**Caenorhabditis elegans CELE_Y73B6BL.27, CS domain-containing protein**

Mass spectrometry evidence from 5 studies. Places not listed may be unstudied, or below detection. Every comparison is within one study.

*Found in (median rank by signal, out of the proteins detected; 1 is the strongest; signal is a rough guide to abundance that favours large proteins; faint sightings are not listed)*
• whole animal  #3800 of 6000 (1 study)

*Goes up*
• whole L1 larvae of Caenorhabditis elegans (wild type N2); UV-B (60 mJ/cm2, 6 h) vs mock treatment: 1.7× (n=5)
• whole L1 larvae of Caenorhabditis elegans lin-52(n771) mutants; UV-B (60 mJ/cm2, 6 h) vs mock treatment: 1.8× (n=5)
• insoluble protein aggregates from Caenorhabditis elegans; day 6 vs day 0, wild type: quantified only in wt D6 (n=3)
• whole wild-type Caenorhabditis elegans worms grown on E. coli; metformin (100 mM) vs untreated, in wild-type worms: 1.5× (n=3)

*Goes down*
• soluble fraction of lysate from non-synchronized hsp-17 deletion Caenorhabditis elegans heated at 37 °C; added Hsp17 vs no added chaperone: 1.8× (n=4)